# Bacteroides thetaiotaomicron BT_4614 (META domain-containing protein) [Q89YW7]

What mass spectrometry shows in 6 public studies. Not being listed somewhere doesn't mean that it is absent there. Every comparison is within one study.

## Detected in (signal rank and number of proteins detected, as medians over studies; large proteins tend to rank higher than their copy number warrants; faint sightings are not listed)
cultured cells (Bacteroides thetaiotaomicron with Agathobacter rectalis) — rank 43 of 2000 (1 study)
cultured cells — rank 64 of 1900 (4 studies, 38 to 530)

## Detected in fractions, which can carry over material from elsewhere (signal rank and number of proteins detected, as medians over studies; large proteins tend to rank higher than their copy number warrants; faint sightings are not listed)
cultured cells, membranes — rank 28 of 3200 (1 study)
cultured cells, outer membrane vesicles — rank 23 of 760 (1 study)

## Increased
outer membrane vesicles from cultures of Bacteroides thetaiotaomicron VPI-5482; glucose-6-phosphate dehydrogenase (BT1221) deletion vs wild type: 2.2× (n=5)
whole cells of Bacteroides thetaiotaomicron VPI-5482; BT1221 (G6PDH) deletion vs wild type: 1.5× (n=6)

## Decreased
Bacteroides thetaiotaomicron VPI-5482 cultures in minimal medium; egg-white protein vs glucose as sole carbon source: 2.2× (n=3)
Bacteroides thetaiotaomicron VPI-5482 cultures in minimal medium; mucin vs glucose as sole carbon source: 2.1× (n=3)
Bacteroides thetaiotaomicron VPI-5482 cultures in minimal medium; soy protein vs glucose as sole carbon source: 2× (n=3)